== Binding partners of full-length versus C-terminally truncated Cdk6 in mouse BCR-ABL p185 pre/pro-B leukemia cells ==

Cdk6-deficient mouse pre/pro-B leukemia cell lines, transformed with BCR-ABL p185, were reconstituted with either HA-tagged full-length Cdk6 or HA-tagged Cdk6 missing its C-terminal tail, and the tagged kinase was pulled down with anti-HA beads. Comparing the two shows which partners depend on the C-terminus. CDK6 is activated by D-type cyclins, inhibited by INK4 family proteins (such as p16, p18 and p19), and like many kinases relies on the Hsp90–Cdc37 chaperone system for folding.

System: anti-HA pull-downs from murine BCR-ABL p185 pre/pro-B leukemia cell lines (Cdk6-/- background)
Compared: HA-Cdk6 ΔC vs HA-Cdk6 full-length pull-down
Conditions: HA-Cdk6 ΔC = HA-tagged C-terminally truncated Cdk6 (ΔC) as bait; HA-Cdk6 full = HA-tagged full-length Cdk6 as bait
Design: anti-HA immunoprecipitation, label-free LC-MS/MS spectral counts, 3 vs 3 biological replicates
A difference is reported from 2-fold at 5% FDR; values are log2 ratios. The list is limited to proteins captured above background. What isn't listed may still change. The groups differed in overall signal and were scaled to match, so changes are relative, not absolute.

Of 1587 proteins tested, none was higher and 8 lower in “HA-Cdk6 ΔC” than in “HA-Cdk6 full”.

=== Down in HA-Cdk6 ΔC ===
symbol,protein,log2_ratio,q
Cdc37,Hsp90 co-chaperone Cdc37,-2.9,0.01
Cdk4,Cyclin-dependent kinase 4,-2.6,0.009

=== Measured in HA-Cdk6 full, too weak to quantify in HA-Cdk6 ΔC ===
symbol,name,replicates_detected
Rnf40,E3 ubiquitin-protein ligase BRE1B,3/3
Rnf20,E3 ubiquitin-protein ligase BRE1A,3/3
Wac,WW domain-containing adapter protein with coiled-coil,3/3
Cdkn2c,Cyclin-dependent kinase 4 inhibitor C,3/3
Cdkn2d,Cyclin dependent kinase inhibitor 2D,3/3
Rbck1,RanBP-type and C3HC4-type zinc finger-containing protein 1,3/3

Proteins recovered less with the truncated kinase include the INK4 inhibitors Cdkn2c (p18) and Cdkn2d (p19), the Hsp90 kinase co-chaperone Cdc37, and Rnf20 and Rnf40, which form the histone H2B ubiquitin ligase complex, together with their partner Wac. The truncated bait itself is recovered at roughly half the level of full-length Cdk6, so part of each reduction may reflect less bait rather than weaker binding.